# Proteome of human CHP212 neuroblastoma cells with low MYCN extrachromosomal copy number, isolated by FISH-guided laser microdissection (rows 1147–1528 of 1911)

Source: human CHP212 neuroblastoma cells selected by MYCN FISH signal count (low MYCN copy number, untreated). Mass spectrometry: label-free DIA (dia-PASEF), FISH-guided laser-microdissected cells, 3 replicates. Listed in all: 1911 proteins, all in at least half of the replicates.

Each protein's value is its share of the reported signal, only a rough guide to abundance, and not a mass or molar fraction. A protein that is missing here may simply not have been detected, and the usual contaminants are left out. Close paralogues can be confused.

rank,symbol,protein_id,name,amount (ppm),found_in
1147,NECTIN2,Q92692,Nectin-2,130,3/3
1148,THUMPD3,Q9BV44,tRNA (guanine(6)-N(2))-methyltransferase THUMP3,130,3/3
1149,SCPEP1,Q9HB40,Retinoid-inducible serine carboxypeptidase,130,3/3
1150,MAT2B,Q9NZL9,Methionine adenosyltransferase 2 subunit beta,130,3/3
1151,TRMT10C,Q7L0Y3,tRNA methyltransferase 10 homolog C,130,3/3
1152,EP400,Q96L91,E1A-binding protein p400,130,3/3
1153,TAGLN2,P37802,Transgelin-2,130,3/3
1154,WASF2,Q9Y6W5,Actin-binding protein WASF2,130,3/3
1155,PPP2R1A,P30153,Serine/threonine-protein phosphatase 2A 65 kDa regulatory subunit A alpha isoform,130,3/3
1156,VPS11,Q9H270,Vacuolar protein sorting-associated protein 11 homolog,130,3/3
1157,SPRY4,Q9C004,Protein sprouty homolog 4,130,3/3
1158,MCCC2,Q9HCC0,"Methylcrotonoyl-CoA carboxylase beta chain, mitochondrial",130,3/3
1159,NDUFS3,O75489,"NADH dehydrogenase [ubiquinone] iron-sulfur protein 3, mitochondrial",130,3/3
1160,TERF2,Q15554,Telomeric repeat-binding factor 2,130,3/3
1161,RBM12,Q9NTZ6,RNA-binding protein 12,130,3/3
1162,PGM2,Q96G03,Phosphopentomutase,130,3/3
1163,HACD3,Q9P035,Very-long-chain (3R)-3-hydroxyacyl-CoA dehydratase 3,130,3/3
1164,ACOT7,O00154,Cytosolic acyl coenzyme A thioester hydrolase,130,3/3
1165,DHRS7,Q9Y394,Dehydrogenase/reductase SDR family member 7,130,3/3
1166,RPF2,Q9H7B2,Ribosome production factor 2 homolog,130,3/3
1167,EIF4E,P06730,Eukaryotic translation initiation factor 4E,130,2/3
1168,DTYMK,P23919,Thymidylate kinase,130,3/3
1169,TLE4,Q04727,Transducin-like enhancer protein 4,130,3/3
1170,PPP2R5D,Q14738,Serine/threonine-protein phosphatase 2A 56 kDa regulatory subunit delta isoform,130,3/3
1171,ERMP1,Q7Z2K6,Endoplasmic reticulum metallopeptidase 1,130,3/3
1172,PRKAR1A,P10644,cAMP-dependent protein kinase type I-alpha regulatory subunit,130,3/3
1173,MYO1C,O00159,Unconventional myosin-Ic,130,3/3
1174,PRPF6,O94906,Pre-mRNA-processing factor 6,130,3/3
1175,GM2A,P17900,Ganglioside GM2 activator,130,3/3
1176,RPS24,P62847,Small ribosomal subunit protein eS24,130,3/3
1177,NME2,P22392,Nucleoside diphosphate kinase B,130,3/3
1178,AP1B1,Q10567,AP-1 complex subunit beta-1,130,3/3
1179,AGAP3,Q96P47,"Arf-GAP with GTPase, ANK repeat and PH domain-containing protein 3",130,3/3
1180,CARM1,Q86X55,Histone-arginine methyltransferase CARM1,130,3/3
1181,TRIM56,Q9BRZ2,E3 ubiquitin-protein ligase TRIM56,130,3/3
1182,THOP1,P52888,Thimet oligopeptidase,130,3/3
1183,TXNL1,O43396,Thioredoxin-like protein 1,130,3/3
1184,PPP3CA,Q08209,Protein phosphatase 3 catalytic subunit alpha,130,3/3
1185,EMC1,Q8N766,ER membrane protein complex subunit 1,130,3/3
1186,NCBP1,Q09161,Nuclear cap-binding protein subunit 1,130,3/3
1187,USP15,Q9Y4E8,Ubiquitin carboxyl-terminal hydrolase 15,130,3/3
1188,CYB5R3,P00387,NADH-cytochrome b5 reductase 3,120,3/3
1189,UTP15,Q8TED0,U3 small nucleolar RNA-associated protein 15 homolog,120,3/3
1190,KIF4A,O95239,Chromosome-associated kinesin KIF4A,120,3/3
1191,SEC63,Q9UGP8,Translocation protein SEC63 homolog,120,3/3
1192,PCDH10,Q9P2E7,Protocadherin-10,120,3/3
1193,PML,P29590,Protein PML,120,3/3
1194,CAPNS1,P04632,Calpain small subunit 1,120,3/3
1195,VPS13C,Q709C8,Intermembrane lipid transfer protein VPS13C,120,3/3
1196,CLPX,O76031,"ATP-dependent clpX-like chaperone, mitochondrial",120,3/3
1197,PLOD3,O60568,Multifunctional procollagen lysine hydroxylase and glycosyltransferase LH3,120,3/3
1198,SEPTIN9,Q9UHD8,Septin-9,120,3/3
1199,IFI16,Q16666,Gamma-interferon-inducible protein 16,120,3/3
1200,GNL1,P36915,Guanine nucleotide-binding protein-like 1,120,3/3
1201,TNPO1,Q92973,Transportin-1,120,3/3
1202,RAB10,P61026,Ras-related protein Rab-10,120,3/3
1203,RANBP3,Q9H6Z4,Ran-binding protein 3,120,3/3
1204,COASY,Q13057,Bifunctional coenzyme A synthase,120,3/3
1205,PARN,O95453,Poly(A)-specific ribonuclease PARN,120,3/3
1206,PHB2,Q99623,Prohibitin-2,120,3/3
1207,UNC45A,Q9H3U1,Protein unc-45 homolog A,120,3/3
1208,SCAMP3,O14828,Secretory carrier-associated membrane protein 3,120,3/3
1209,PIK3R4,Q99570,Phosphoinositide 3-kinase regulatory subunit 4,120,3/3
1210,NIBAN2,Q96TA1,Protein Niban 2,120,3/3
1211,RETREG3,Q86VR2,Reticulophagy regulator 3,120,3/3
1212,ABT1,Q9ULW3,Activator of basal transcription 1,120,3/3
1213,UBA3,Q8TBC4,NEDD8-activating enzyme E1 catalytic subunit,120,3/3
1214,XPO7,Q9UIA9,Exportin-7,120,3/3
1215,DDX49,Q9Y6V7,Probable ATP-dependent RNA helicase DDX49,120,3/3
1216,RAB18,Q9NP72,Ras-related protein Rab-18,120,3/3
1217,POLR1B,Q9H9Y6,DNA-directed RNA polymerase I subunit RPA2,120,3/3
1218,GGH,Q92820,Gamma-glutamyl hydrolase,120,3/3
1219,COIL,P38432,Coilin,120,3/3
1220,ABCB6,Q9NP58,ATP-binding cassette sub-family B member 6,120,3/3
1221,MAGT1,Q9H0U3,Dolichyl-diphosphooligosaccharide--protein glycosyltransferase subunit MAGT1,120,3/3
1222,PARG,Q86W56,Poly(ADP-ribose) glycohydrolase,120,3/3
1223,NUP88,Q99567,Nuclear pore complex protein Nup88,120,3/3
1224,TCOF1,Q13428,Treacle protein,120,3/3
1225,EPHX1,P07099,Epoxide hydrolase 1,120,3/3
1226,ATP2B1,P20020,Plasma membrane calcium-transporting ATPase 1,120,3/3
1227,EIF5A,P63241,Eukaryotic translation initiation factor 5A-1,120,3/3
1228,OSBPL8,Q9BZF1,Oxysterol-binding protein-related protein 8,120,3/3
1229,EPHA3,P29320,Ephrin type-A receptor 3,120,3/3
1230,SLC27A4,Q6P1M0,Long-chain fatty acid transport protein 4,120,3/3
1231,COL3A1,P02461,Collagen alpha-1(III) chain,120,3/3
1232,PPP1CA,P62136,Serine/threonine-protein phosphatase PP1-alpha catalytic subunit,120,3/3
1233,CBX4,O00257,E3 SUMO-protein ligase CBX4,120,3/3
1234,SDHA,P31040,"Succinate dehydrogenase [ubiquinone] flavoprotein subunit, mitochondrial",120,3/3
1235,PSMA7,O14818,Proteasome subunit alpha type-7,120,3/3
1236,NUP43,Q8NFH3,Nucleoporin Nup43,120,3/3
1237,TNS3,Q68CZ2,Tensin-3,120,3/3
1238,DCAF7,P61962,DDB1- and CUL4-associated factor 7,120,3/3
1239,SYNPO2,Q9UMS6,Synaptopodin-2,120,3/3
1240,ACAT2,Q9BWD1,"Acetyl-CoA acetyltransferase, cytosolic",120,3/3
1241,GBE1,Q04446,"1,4-alpha-glucan-branching enzyme",120,3/3
1242,TLK2,Q86UE8,Serine/threonine-protein kinase tousled-like 2,120,3/3
1243,PUM1,Q14671,Pumilio homolog 1,120,3/3
1244,SUZ12,Q15022,Polycomb protein SUZ12,120,3/3
1245,GCLC,P48506,Glutamate--cysteine ligase catalytic subunit,120,3/3
1246,PTPN13,Q12923,Tyrosine-protein phosphatase non-receptor type 13,110,3/3
1247,NOLC1,Q14978,Nucleolar and coiled-body phosphoprotein 1,110,3/3
1248,GTPBP1,O00178,GTP-binding protein 1,110,3/3
1249,POGZ,Q7Z3K3,Pogo transposable element with ZNF domain,110,3/3
1250,GPC1,P35052,Glypican-1,110,3/3
1251,PNP,P00491,Purine nucleoside phosphorylase,110,3/3
1252,LAP3,P28838,Cytosol aminopeptidase,110,3/3
1253,CLASP1,Q7Z460,CLIP-associating protein 1,110,3/3
1254,LARS2,Q15031,"Leucine--tRNA ligase, mitochondrial",110,3/3
1255,SF3A3,Q12874,Splicing factor 3A subunit 3,110,3/3
1256,ZNF638,Q14966,Zinc finger protein 638,110,3/3
1257,HELLS,Q9NRZ9,Lymphoid-specific helicase,110,3/3
1258,BRD1,O95696,Bromodomain-containing protein 1,110,3/3
1259,THRAP3,Q9Y2W1,Thyroid hormone receptor-associated protein 3,110,3/3
1260,FMR1,Q06787,Fragile X messenger ribonucleoprotein 1,110,3/3
1261,ACTL6A,O96019,Actin-like protein 6A,110,3/3
1262,PNKP,Q96T60,Bifunctional polynucleotide phosphatase/kinase,110,3/3
1263,SEC22B,O75396,Vesicle-trafficking protein SEC22b,110,3/3
1264,HADH,Q16836,"Hydroxyacyl-coenzyme A dehydrogenase, mitochondrial",110,3/3
1265,FAM171A2,A8MVW0,Protein FAM171A2,110,2/3
1266,SF3A1,Q15459,Splicing factor 3A subunit 1,110,3/3
1267,SPATS2L,Q9NUQ6,SPATS2-like protein,110,3/3
1268,ITGA2,P17301,Integrin alpha-2,110,3/3
1269,PPM1F,P49593,Protein phosphatase 1F,110,3/3
1270,CRNKL1,Q9BZJ0,Crooked neck-like protein 1,110,3/3
1271,AKAP1,Q92667,"A-kinase anchor protein 1, mitochondrial",110,3/3
1272,NOL11,Q9H8H0,Nucleolar protein 11,110,3/3
1273,LIMCH1,Q9UPQ0,LIM and calponin homology domains-containing protein 1,110,3/3
1274,SETSIP/SET,P0DME0,Protein SETSIP,110,3/3
1275,GTF3C4,Q9UKN8,General transcription factor 3C polypeptide 4,110,3/3
1276,MYOF,Q9NZM1,Myoferlin,110,3/3
1277,BRAT1,Q6PJG6,Integrator complex assembly factor BRAT1,110,3/3
1278,MKI67,P46013,Proliferation marker protein Ki-67,110,3/3
1279,HNRNPDL,O14979,Heterogeneous nuclear ribonucleoprotein D-like,110,3/3
1280,CDK5RAP3,Q96JB5,CDK5 regulatory subunit-associated protein 3,110,3/3
1281,THOC2,Q8NI27,THO complex subunit 2,110,3/3
1282,TRAPPC8,Q9Y2L5,Trafficking protein particle complex subunit 8,110,3/3
1283,SRCAP,Q6ZRS2,Helicase SRCAP,110,3/3
1284,MRPL13,Q9BYD1,Large ribosomal subunit protein uL13m,110,3/3
1285,EIF3G,O75821,Eukaryotic translation initiation factor 3 subunit G,110,3/3
1286,NRDC,O43847,Nardilysin,110,3/3
1287,HNRNPUL1,Q9BUJ2,Heterogeneous nuclear ribonucleoprotein U-like protein 1,110,3/3
1288,ANKHD1,Q8IWZ3,Ankyrin repeat and KH domain-containing protein 1,110,3/3
1289,CHD8,Q9HCK8,Chromodomain-helicase-DNA-binding protein 8,110,3/3
1290,TEX264,Q9Y6I9,Testis-expressed protein 264,110,3/3
1291,FKBP10,Q96AY3,Peptidyl-prolyl cis-trans isomerase FKBP10,110,3/3
1292,COPG2,Q9UBF2,Coatomer subunit gamma-2,110,3/3
1293,ZG16B,Q96DA0,Pancreatic adenocarcinoma up-regulated factor,110,3/3
1294,NAE1,Q13564,NEDD8-activating enzyme E1 regulatory subunit,110,3/3
1295,FDXR,P22570,"NADPH:adrenodoxin oxidoreductase, mitochondrial",110,3/3
1296,SSB,P05455,Lupus La protein,110,3/3
1297,HEXB,P07686,Beta-hexosaminidase subunit beta,110,3/3
1298,DNTTIP2,Q5QJE6,Deoxynucleotidyltransferase terminal-interacting protein 2,110,3/3
1299,XAB2,Q9HCS7,Pre-mRNA-splicing factor SYF1,110,3/3
1300,ARHGAP23,Q9P227,Rho GTPase-activating protein 23,110,3/3
1301,PTPN1,P18031,Tyrosine-protein phosphatase non-receptor type 1,110,3/3
1302,PITRM1,Q5JRX3,"Presequence protease, mitochondrial",110,3/3
1303,RO60,P10155,RNA-binding protein RO60,110,3/3
1304,EIF4G2,P78344,Eukaryotic translation initiation factor 4 gamma 2,110,3/3
1305,CSTF1,Q05048,Cleavage stimulation factor subunit 1,110,3/3
1306,RPL28,P46779,Large ribosomal subunit protein eL28,110,3/3
1307,SFXN1,Q9H9B4,Sideroflexin-1,110,3/3
1308,MYLK,Q15746,"Myosin light chain kinase, smooth muscle",110,3/3
1309,GASK1B,Q6UWH4,Golgi-associated kinase 1B,110,3/3
1310,DHX57,Q6P158,Putative ATP-dependent RNA helicase DHX57,110,3/3
1311,ISOC1,Q96CN7,Isochorismatase domain-containing protein 1,110,3/3
1312,SKIC3,Q6PGP7,Superkiller complex protein 3,110,3/3
1313,ABCF3,Q9NUQ8,ATP-binding cassette sub-family F member 3,110,3/3
1314,CALR,P27797,Calreticulin,110,3/3
1315,LDLR,P01130,Low-density lipoprotein receptor,110,3/3
1316,NEU1,Q99519,Sialidase-1,110,3/3
1317,HP1BP3,Q5SSJ5,Heterochromatin protein 1-binding protein 3,110,3/3
1318,GNS,P15586,N-acetylglucosamine-6-sulfatase,110,3/3
1319,OGT,O15294,UDP-N-acetylglucosamine--peptide N-acetylglucosaminyltransferase 110 kDa subunit,110,3/3
1320,GYS1,P13807,"Glycogen [starch] synthase, muscle",110,3/3
1321,NCLN,Q969V3,BOS complex subunit NCLN,110,3/3
1322,UGDH,O60701,UDP-glucose 6-dehydrogenase,100,3/3
1323,COPS6,Q7L5N1,COP9 signalosome complex subunit 6,100,3/3
1324,RPA1,P27694,Replication protein A 70 kDa DNA-binding subunit,100,3/3
1325,PSMC2,P35998,26S proteasome regulatory subunit 7,100,3/3
1326,PUS1,Q9Y606,Pseudouridylate synthase 1 homolog,100,3/3
1327,SLC27A3,Q5K4L6,Long-chain fatty acid transport protein 3,100,3/3
1328,STRAP,Q9Y3F4,Serine-threonine kinase receptor-associated protein,100,3/3
1329,PSMD14,O00487,26S proteasome non-ATPase regulatory subunit 14,100,3/3
1330,EHD4,Q9H223,EH domain-containing protein 4,100,3/3
1331,CBX8,Q9HC52,Chromobox protein homolog 8,100,3/3
1332,DCTN1,Q14203,Dynactin subunit 1,100,3/3
1333,ARF3/ARF1,P61204,ADP-ribosylation factor 3,100,3/3
1334,CAP2,P40123,Adenylyl cyclase-associated protein 2,100,3/3
1335,CTNNBL1,Q8WYA6,Beta-catenin-like protein 1,100,3/3
1336,CDC42BPB,Q9Y5S2,Serine/threonine-protein kinase MRCK beta,100,3/3
1337,ARPC4,P59998,Actin-related protein 2/3 complex subunit 4,100,3/3
1338,MRPL10,Q7Z7H8,Large ribosomal subunit protein uL10m,100,3/3
1339,MSTO1,Q9BUK6,Protein misato homolog 1,100,3/3
1340,MTMR9,Q96QG7,Myotubularin-related protein 9,100,3/3
1341,STAG1,Q8WVM7,Cohesin subunit SA-1,100,3/3
1342,SRSF11,Q05519,Serine/arginine-rich splicing factor 11,100,3/3
1343,TARS2,Q9BW92,"Threonine--tRNA ligase, mitochondrial",100,3/3
1344,RCL1,Q9Y2P8,RNA 3'-terminal phosphate cyclase-like protein,100,3/3
1345,PHF2,O75151,Lysine-specific demethylase PHF2,100,3/3
1346,PDS5A,Q29RF7,Sister chromatid cohesion protein PDS5 homolog A,100,3/3
1347,ALDH16A1,Q8IZ83,Aldehyde dehydrogenase family 16 member A1,100,3/3
1348,TBC1D9B,Q66K14,TBC1 domain family member 9B,100,3/3
1349,PLRG1,O43660,Pleiotropic regulator 1,100,3/3
1350,SERPINB7,O75635,Serpin B7,100,3/3
1351,TUBGCP3,Q96CW5,Gamma-tubulin complex component 3,100,3/3
1352,NXF1,Q9UBU9,Nuclear RNA export factor 1,100,3/3
1353,HNRNPA0,Q13151,Heterogeneous nuclear ribonucleoprotein A0,100,3/3
1354,HMGB1,P09429,High mobility group protein B1,100,2/3
1355,TPT1,P13693,Translationally-controlled tumor protein,100,3/3
1356,GOLGB1,Q14789,Golgin subfamily B member 1,100,3/3
1357,PSMA2,P25787,Proteasome subunit alpha type-2,100,3/3
1358,RPAP1,Q9BWH6,RNA polymerase II-associated protein 1,100,3/3
1359,LYAR,Q9NX58,Cell growth-regulating nucleolar protein,100,3/3
1360,NAGK,Q9UJ70,N-acetyl-D-glucosamine kinase,100,3/3
1361,SNRPGP15/SNRPG,A8MWD9,Putative small nuclear ribonucleoprotein G-like protein 15,100,3/3
1362,POLR1E,Q9GZS1,DNA-directed RNA polymerase I subunit RPA49,100,3/3
1363,OSBP,P22059,Oxysterol-binding protein 1,100,3/3
1364,MRE11,P49959,Double-strand break repair protein MRE11,100,3/3
1365,DHX29,Q7Z478,ATP-dependent RNA helicase DHX29,100,3/3
1366,TONSL,Q96HA7,Tonsoku-like protein,100,3/3
1367,DNMT3A,Q9Y6K1,DNA (cytosine-5)-methyltransferase 3A,100,3/3
1368,TAOK1,Q7L7X3,Serine/threonine-protein kinase TAO1,100,3/3
1369,NDUFA13,Q9P0J0,NADH dehydrogenase [ubiquinone] 1 alpha subcomplex subunit 13,100,3/3
1370,RHOT2,Q8IXI1,Mitochondrial Rho GTPase 2,100,3/3
1371,CST6,Q15828,Cystatin-M,100,3/3
1372,PLS3,P13797,Plastin-3,100,3/3
1373,SMURF1,Q9HCE7,E3 ubiquitin-protein ligase SMURF1,100,3/3
1374,MTA2,O94776,Metastasis-associated protein MTA2,99,3/3
1375,RAB11B,Q15907,Ras-related protein Rab-11B,99,3/3
1376,SMAD1/SMAD5,Q15797,Mothers against decapentaplegic homolog 1,99,3/3
1377,STAG2,Q8N3U4,Cohesin subunit SA-2,99,3/3
1378,SUPV3L1,Q8IYB8,"ATP-dependent RNA helicase SUPV3L1, mitochondrial",99,3/3
1379,OLA1,Q9NTK5,Obg-like ATPase 1,99,3/3
1380,DCAF1,Q9Y4B6,DDB1- and CUL4-associated factor 1,99,3/3
1381,PYGL,P06737,"Glycogen phosphorylase, liver form",99,3/3
1382,HPRT1,P00492,Hypoxanthine-guanine phosphoribosyltransferase,98,3/3
1383,SEPTIN2,Q15019,Septin-2,98,3/3
1384,KIF1A,Q12756,Kinesin-like protein KIF1A,98,3/3
1385,PDGFRB,P09619,Platelet-derived growth factor receptor beta,98,3/3
1386,SEPTIN11,Q9NVA2,Septin-11,98,3/3
1387,IRGQ,Q8WZA9,Immunity-related GTPase family Q protein,98,3/3
1388,MYCBP2,O75592,E3 ubiquitin-protein ligase MYCBP2,98,3/3
1389,PC,P11498,"Pyruvate carboxylase, mitochondrial",98,3/3
1390,RPRD2,Q5VT52,Regulation of nuclear pre-mRNA domain-containing protein 2,98,3/3
1391,H2AZ1/H2AZ2,P0C0S5,Histone H2A.Z,97,3/3
1392,PCF11,O94913,Pre-mRNA cleavage complex 2 protein Pcf11,97,3/3
1393,SART1,O43290,U4/U6.U5 tri-snRNP-associated protein 1,97,3/3
1394,MRPL15,Q9P015,Large ribosomal subunit protein uL15m,97,3/3
1395,SFXN3,Q9BWM7,Sideroflexin-3,97,3/3
1396,CENPF,P49454,Centromere protein F,97,3/3
1397,ACAD9,Q9H845,"Complex I assembly factor ACAD9, mitochondrial",97,3/3
1398,DARS2,Q6PI48,"Aspartate--tRNA ligase, mitochondrial",96,3/3
1399,AIFM1,O95831,"Apoptosis-inducing factor 1, mitochondrial",96,3/3
1400,GSTP1,P09211,Glutathione S-transferase P,96,3/3
1401,OTUB1,Q96FW1,Ubiquitin thioesterase OTUB1,96,3/3
1402,MYO9B,Q13459,Unconventional myosin-IXb,96,2/3
1403,CSNK1A1,P48729,Casein kinase I isoform alpha,96,3/3
1404,CDKN2AIP,Q9NXV6,CDKN2A-interacting protein,95,3/3
1405,INTS13,Q9NVM9,Integrator complex subunit 13,95,3/3
1406,AXL,P30530,Tyrosine-protein kinase receptor UFO,95,3/3
1407,SEC61B,P60468,Protein transport protein Sec61 subunit beta,95,3/3
1408,DDX20,Q9UHI6,Probable ATP-dependent RNA helicase DDX20,94,3/3
1409,INTS1,Q8N201,Integrator complex subunit 1,94,3/3
1410,TEX10,Q9NXF1,Testis-expressed protein 10,94,3/3
1411,ANKFY1,Q9P2R3,Rabankyrin-5,94,3/3
1412,MPG,P29372,DNA-3-methyladenine glycosylase,94,3/3
1413,DNAJB1,P25685,DnaJ homolog subfamily B member 1,94,3/3
1414,POGLUT1,Q8NBL1,Protein O-glucosyltransferase 1,94,3/3
1415,SPRY2,O43597,Protein sprouty homolog 2,94,3/3
1416,TFCP2,Q12800,Alpha-globin transcription factor CP2,93,3/3
1417,DIP2B,Q9P265,Disco-interacting protein 2 homolog B,93,3/3
1418,TOP3A,Q13472,DNA topoisomerase 3-alpha,93,3/3
1419,PDCD4,Q53EL6,Programmed cell death protein 4,93,3/3
1420,RIN1,Q13671,Ras and Rab interactor 1,93,3/3
1421,NLE1,Q9NVX2,Notchless protein homolog 1,93,3/3
1422,NSA2,O95478,Ribosome biogenesis protein NSA2 homolog,93,3/3
1423,YIPF4,Q9BSR8,Protein YIPF4,93,3/3
1424,PRPF38A,Q8NAV1,Pre-mRNA-splicing factor 38A,92,3/3
1425,SAR1A,Q9NR31,Small COPII coat GTPase SAR1A,92,3/3
1426,EXOSC10,Q01780,Exosome complex component 10,92,3/3
1427,OTUD7B,Q6GQQ9,OTU domain-containing protein 7B,92,3/3
1428,SCARF2,Q96GP6,Scavenger receptor class F member 2,92,3/3
1429,MAP1S,Q66K74,Microtubule-associated protein 1S,92,3/3
1430,SRC,P12931,Proto-oncogene tyrosine-protein kinase Src,92,3/3
1431,SVIL,O95425,Supervillin,92,3/3
1432,KIF18B,Q86Y91,Kinesin-like protein KIF18B,92,3/3
1433,TOMM40,O96008,Mitochondrial import receptor subunit TOM40 homolog,92,3/3
1434,SUGT1,Q9Y2Z0,Protein SGT1 homolog,92,3/3
1435,BTAF1,O14981,TATA-binding protein-associated factor 172,92,3/3
1436,PARP14,Q460N5,Protein mono-ADP-ribosyltransferase PARP14,92,3/3
1437,OGFOD1,Q8N543,Prolyl 3-hydroxylase OGFOD1,92,3/3
1438,SRGAP2,O75044,SLIT-ROBO Rho GTPase-activating protein 2,91,3/3
1439,CFAP20,Q9Y6A4,Cilia- and flagella-associated protein 20,91,3/3
1440,PDPR,Q8NCN5,"Pyruvate dehydrogenase phosphatase regulatory subunit, mitochondrial",91,3/3
1441,PMPCB,O75439,Mitochondrial-processing peptidase subunit beta,91,3/3
1442,AP3D1,O14617,AP-3 complex subunit delta-1,91,3/3
1443,PSPC1,Q8WXF1,Paraspeckle component 1,91,3/3
1444,ELAC2,Q9BQ52,Zinc phosphodiesterase ELAC protein 2,91,3/3
1445,PSMD3,O43242,26S proteasome non-ATPase regulatory subunit 3,91,3/3
1446,SLC25A13,Q9UJS0,"Electrogenic aspartate/glutamate antiporter SLC25A13, mitochondrial",91,3/3
1447,DCAKD,Q8WVC6,Dephospho-CoA kinase domain-containing protein,90,3/3
1448,LAMA5,O15230,Laminin subunit alpha-5,90,3/3
1449,AFG2A,Q8NB90,ATPase family gene 2 protein homolog A,90,3/3
1450,PFN2,P35080,Profilin-2,90,3/3
1451,CACNA2D1,P54289,Voltage-dependent calcium channel subunit alpha-2/delta-1,90,3/3
1452,ATG9A,Q7Z3C6,Autophagy-related protein 9A,90,3/3
1453,BAZ2A,Q9UIF9,Bromodomain adjacent to zinc finger domain protein 2A,90,3/3
1454,CHD1,O14646,Chromodomain-helicase-DNA-binding protein 1,90,3/3
1455,CWF19L2,Q2TBE0,CWF19-like protein 2,90,2/3
1456,NT5E,P21589,5'-nucleotidase,90,3/3
1457,FTO,Q9C0B1,Alpha-ketoglutarate-dependent dioxygenase FTO,90,3/3
1458,FDFT1,P37268,Squalene synthase,89,2/3
1459,PPP1R7,Q15435,Protein phosphatase 1 regulatory subunit 7,89,3/3
1460,UBE2N/UBE2NL,P61088,Ubiquitin-conjugating enzyme E2 N,89,3/3
1461,UTP6,Q9NYH9,U3 small nucleolar RNA-associated protein 6 homolog,89,3/3
1462,CDC42BPA,Q5VT25,Serine/threonine-protein kinase MRCK alpha,89,2/3
1463,PSPH,P78330,Phosphoserine phosphatase,89,3/3
1464,ALDH9A1,P49189,4-trimethylaminobutyraldehyde dehydrogenase,89,3/3
1465,XPO5,Q9HAV4,Exportin-5,89,3/3
1466,PLEKHA5,Q9HAU0,Pleckstrin homology domain-containing family A member 5,89,3/3
1467,VWA8,A3KMH1,von Willebrand factor A domain-containing protein 8,88,3/3
1468,DCXR,Q7Z4W1,L-xylulose reductase,88,3/3
1469,SMARCC2,Q8TAQ2,SWI/SNF complex subunit SMARCC2,88,3/3
1470,NUP37,Q8NFH4,Nucleoporin Nup37,88,3/3
1471,QSOX2,Q6ZRP7,Sulfhydryl oxidase 2,88,3/3
1472,NOC4L,Q9BVI4,Nucleolar complex protein 4 homolog,88,3/3
1473,MAK16,Q9BXY0,Protein MAK16 homolog,88,3/3
1474,LLGL1,Q15334,Lethal(2) giant larvae protein homolog 1,88,3/3
1475,RAD21,O60216,Double-strand-break repair protein rad21 homolog,88,3/3
1476,STK26,Q9P289,Serine/threonine-protein kinase 26,87,3/3
1477,LMAN2,Q12907,Vesicular integral-membrane protein VIP36,87,3/3
1478,RBM28,Q9NW13,RNA-binding protein 28,87,3/3
1479,SEC24D,O94855,Protein transport protein Sec24D,87,3/3
1480,LYPLA1,O75608,Acyl-protein thioesterase 1,87,2/3
1481,ZMYM3,Q14202,Zinc finger MYM-type protein 3,87,3/3
1482,XPNPEP1,Q9NQW7,Xaa-Pro aminopeptidase 1,87,3/3
1483,MTIF2,P46199,"Translation initiation factor IF-2, mitochondrial",87,3/3
1484,PYCR1,P32322,"Pyrroline-5-carboxylate reductase 1, mitochondrial",87,3/3
1485,MED17,Q9NVC6,Mediator of RNA polymerase II transcription subunit 17,86,3/3
1486,UBR3,Q6ZT12,E3 ubiquitin-protein ligase UBR3,86,3/3
1487,RPF1,Q9H9Y2,Ribosome production factor 1,86,3/3
1488,TALDO1,P37837,Transaldolase,86,3/3
1489,MOV10,Q9HCE1,Helicase MOV-10,86,3/3
1490,GALC,P54803,Galactocerebrosidase,86,3/3
1491,PTDSS1,P48651,Phosphatidylserine synthase 1,86,3/3
1492,ATAD3A,Q9NVI7,ATPase family AAA domain-containing protein 3A,86,3/3
1493,XPOT,O43592,Exportin-T,85,3/3
1494,RIOX2,Q8IUF8,Ribosomal oxygenase 2,85,3/3
1495,NOL9,Q5SY16,Polynucleotide 5'-hydroxyl-kinase NOL9,85,3/3
1496,SEC62,Q99442,Translocation protein SEC62,85,3/3
1497,CHD2,O14647,Chromodomain-helicase-DNA-binding protein 2,85,3/3
1498,RPS6KB1,P23443,Ribosomal protein S6 kinase beta-1,85,3/3
1499,MAD2L1,Q13257,Mitotic spindle assembly checkpoint protein MAD2A,85,2/3
1500,NOP9,Q86U38,Nucleolar protein 9,85,3/3
1501,PMPCA,Q10713,Mitochondrial-processing peptidase subunit alpha,85,3/3
1502,KRR1,Q13601,KRR1 small subunit processome component homolog,85,3/3
1503,TUBGCP2,Q9BSJ2,Gamma-tubulin complex component 2,85,3/3
1504,WDHD1,O75717,WD repeat and HMG-box DNA-binding protein 1,85,3/3
1505,NUDT5,Q9UKK9,ADP-sugar pyrophosphatase,85,3/3
1506,UAP1L1,Q3KQV9,UDP-N-acetylhexosamine pyrophosphorylase-like protein 1,85,3/3
1507,BZW1,Q7L1Q6,eIF5-mimic protein 2,85,3/3
1508,VASN,Q6EMK4,Vasorin,85,3/3
1509,NEU2,Q9Y3R4,Sialidase-2,85,3/3
1510,CAPRIN1,Q14444,Caprin-1,85,3/3
1511,GLRX3,O76003,Glutaredoxin-3,84,2/3
1512,DPP7,Q9UHL4,Dipeptidyl peptidase 2,84,3/3
1513,NLN,Q9BYT8,"Neurolysin, mitochondrial",84,3/3
1514,HNRNPA3,P51991,Heterogeneous nuclear ribonucleoprotein A3,84,3/3
1515,USP19,O94966,Ubiquitin carboxyl-terminal hydrolase 19,84,3/3
1516,ACOT2/ACOT1,P49753,"Acyl-coenzyme A thioesterase 2, mitochondrial",84,2/3
1517,ETFA,P13804,"Electron transfer flavoprotein subunit alpha, mitochondrial",84,3/3
1518,RAD23B,P54727,UV excision repair protein RAD23 homolog B,84,2/3
1519,DUT,P33316,"Deoxyuridine 5'-triphosphate nucleotidohydrolase, mitochondrial",84,3/3
1520,GIT1,Q9Y2X7,ARF GTPase-activating protein GIT1,84,3/3
1521,RANGAP1,P46060,Ran GTPase-activating protein 1,83,3/3
1522,CDK11B/CDK11A,P21127,Cyclin-dependent kinase 11B,83,3/3
1523,RAD18,Q9NS91,E3 ubiquitin-protein ligase RAD18,83,3/3
1524,PSMC6,P62333,26S proteasome regulatory subunit 10B,83,3/3
1525,TNFAIP2,Q03169,Tumor necrosis factor alpha-induced protein 2,83,3/3
1526,RPL22L1,Q6P5R6,Ribosomal protein eL22-like,83,3/3
1527,RAB1B,Q9H0U4,Ras-related protein Rab-1B,83,3/3
1528,UBE2D3,P61077,Ubiquitin-conjugating enzyme E2 D3,83,3/3